## cpoB, Cell division coordinator CpoB, Escherichia coli [P45955]

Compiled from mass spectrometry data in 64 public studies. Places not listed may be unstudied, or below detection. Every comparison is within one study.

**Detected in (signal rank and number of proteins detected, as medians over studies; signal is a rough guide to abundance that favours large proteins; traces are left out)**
  cultured cells (Escherichia coli with Escherichia virus T7)	no. 590 of 2700 (1 study)
  cultured cells	no. 640 of 1900 (53 studies, middle half 500 to 800)
  cultured cells (Escherichia coli with Escherichia phage hildybeyeler)	no. 880 of 2400 (1 study)
  biofilm	no. 870 of 2100 (2 studies, 820 to 930)
  adhered cells	no. 650 of 1000 (1 study)
  SNU-C5 cells (Homo sapiens with Escherichia coli)	no. 6200 of 9100 (1 study)

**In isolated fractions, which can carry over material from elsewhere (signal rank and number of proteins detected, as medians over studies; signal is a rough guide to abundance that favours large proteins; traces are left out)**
  cultured cells, outer membrane vesicles	no. 36 of 210 (1 study)
  cultured cells, extracellular vesicles	no. 72 of 660 (2 studies, 31 to 110)
  cultured cells, insoluble fraction	no. 250 of 2100 (1 study)
  cultured cells, soluble fraction	no. 430 of 2100 (1 study)
  cultured cells, soluble high molecular weight fraction	no. 440 of 1800 (1 study)

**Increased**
  Escherichia coli W3110 Δrha cells carrying a rhamnose-inducible expression vector, grown in LB | periplasmic hGH production (DsbA signal peptide) vs empty vector | quantified only in DsbA-hGH (n=3)
  Escherichia coli W3110 Δrha cells carrying a rhamnose-inducible expression vector, grown in LB | periplasmic hGH production (Hbp signal peptide) vs empty vector | quantified only in Hbp-hGH (n=3)
  Escherichia coli K-12 cells growing in LB | 90 min outgrowth vs stationary phase (0 min) | 2.9× (n=2)
  Escherichia coli K-12 MG1655 cells grown in Gutnick minimal medium and nitrogen-starved for 24 h | hfq deletion vs wild type | 1.4× (n=3)

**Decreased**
  uropathogenic Escherichia coli CFT073 cells grown in MOPS glucose minimal medium | fur ryhB double deletion vs wild type, anaerobic growth | 2.2× (n=3)
  Escherichia coli ATCC 25922 grown to early stationary phase in Mueller-Hinton broth | nitroxoline-resistant mutant M1 vs wild type | 1.6× (n=4)

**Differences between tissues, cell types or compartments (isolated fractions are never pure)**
  Escherichia coli K-12 MG1655 cells grown in LB to early stationary phase | Tris/Triton X-100-soluble fraction vs Tris-soluble fraction | 4.1× higher (n=3)
  Escherichia coli cultured cells | outer membrane vesicles vs parent whole bacteria | 7.7× higher (n=3)